Title: Emc3 (ER membrane protein complex subunit 3), Cricetulus griseus

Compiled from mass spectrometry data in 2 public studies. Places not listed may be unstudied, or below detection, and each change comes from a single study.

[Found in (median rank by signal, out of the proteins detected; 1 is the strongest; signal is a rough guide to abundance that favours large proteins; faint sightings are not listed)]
* CHO-K1GS cells — rank 1700 of 4700 (1 study)
* CHO-K1 cells — rank 1900 of 5000 (2 studies, 1900 to 2000)

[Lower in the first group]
* stationary phase (168 h) vs exponential growth phase (96 h) [non-antibody-producing CHO-K1GS cells grown in shake-flask culture]: 1.6× (n=4)